RPL12A (Large ribosomal subunit protein uL11A), Saccharomyces cerevisiae [P0CX53]

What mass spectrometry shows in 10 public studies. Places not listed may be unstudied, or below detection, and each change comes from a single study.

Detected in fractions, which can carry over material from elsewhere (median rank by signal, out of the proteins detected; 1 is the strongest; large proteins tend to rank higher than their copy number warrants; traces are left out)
- cultured cells, ribosomes | rank 12 of 1900 (1 study)
- cultured cells, crude membranes | rank 51 of 3500 (1 study)
- cultured cells, chromatin | rank 280 of 4300 (2 studies, 250 to 320)
- cultured cells, nucleus | rank 370 of 3400 (1 study)
- cultured cells, vacuoles | rank 300 of 2000 (1 study)
- cultured cells, vacuolar membrane | rank 520 of 2600 (1 study)

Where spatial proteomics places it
- ribosome | yeast cells

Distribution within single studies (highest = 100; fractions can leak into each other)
- fractions of cultured cells: crude membranes 100, whole 50, ER membranes, Rtn1 immunoisolation 20, carbonate-washed membranes 7

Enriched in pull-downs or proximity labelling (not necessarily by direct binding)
- Prp43-TAP pull-down vs untagged control pull-down [TAP pull-downs from Saccharomyces cerevisiae BY4741 cells grown in YPD]: 8.8-fold (n=4)

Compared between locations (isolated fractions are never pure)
- Elo3-isolated ER membranes vs whole cell lysate [Saccharomyces cerevisiae cells expressing Elo3 bait grown in SCD complete medium]: 4.6-fold lower (n=3)
- Rtn1-isolated ER membranes vs whole cell lysate [Saccharomyces cerevisiae cells expressing Rtn1 bait grown in SCD complete medium]: 3.9-fold lower (n=3)